Drosophila melanogaster eIF3b Eukaryotic translation initiation factor 3 subunit B [Q0E940]

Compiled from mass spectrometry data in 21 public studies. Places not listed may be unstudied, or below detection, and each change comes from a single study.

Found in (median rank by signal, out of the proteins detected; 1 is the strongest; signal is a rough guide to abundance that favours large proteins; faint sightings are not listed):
S2R+ cells	no. 270 of 4200 (1 study)
S2 cells	no. 230 of 1400 (1 study)
testis	no. 490 of 5700 (1 study)
S2 cells (Drosophila melanogaster with Cricket paralysis virus)	no. 250 of 1400 (1 study)
preblastoderm embryo extract	no. 380 of 2500 (1 study)
trachea	no. 210 of 700 (1 study)
larva	no. 620 of 5100 (2 studies, 600 to 640)
prepupa	no. 760 of 6900 (1 study)
midgut	no. 440 of 1900 (2 studies, 370 to 520)
flight muscle	no. 580 of 2200 (1 study)
head	no. 860 of 4600 (4 studies, 210 to 1300)
embryo	no. 510 of 1600 (1 study)
whole body	no. 920 of 3100 (3 studies, 700 to 1100)

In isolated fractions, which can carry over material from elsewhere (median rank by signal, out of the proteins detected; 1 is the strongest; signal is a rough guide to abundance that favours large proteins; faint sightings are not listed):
L2-4 cells, final pellet	no. 300 of 3300 (1 study)
embryo, nucleus	no. 330 of 3600 (1 study)
S2 cells, lipid droplets	no. 390 of 4100 (1 study)
L2-4 cells, chromatin	no. 420 of 3400 (1 study)
ovarian somatic cells, chromatin	no. 190 of 690 (1 study)
L2-4 cells, membranes	no. 470 of 3900 (1 study)
L2-4 cells, cytoplasm	no. 470 of 3300 (1 study)
L2-4 cells, soluble nuclear extract	no. 530 of 3800 (1 study)

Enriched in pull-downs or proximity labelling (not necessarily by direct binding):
NeutrAvidin pull-downs of biotinylated proteins from fat body of Drosophila melanogaster larvae 0 h after wing imaginal disc ablation; cytosolic V5-TurboID vs lacZ without TurboID: 6.8× (n=3)
NeutrAvidin pull-downs of biotinylated proteins from fat body of non-ablated Drosophila melanogaster larvae, sampled at the 0 h time point; cytosolic V5-TurboID vs lacZ without TurboID: 26× (n=3)
NeutrAvidin pull-downs of biotinylated proteins from fat body of non-ablated Drosophila melanogaster larvae, sampled at the 6 h time point; Golgi Mgat2-TurboID vs lacZ without TurboID: 12× (n=3)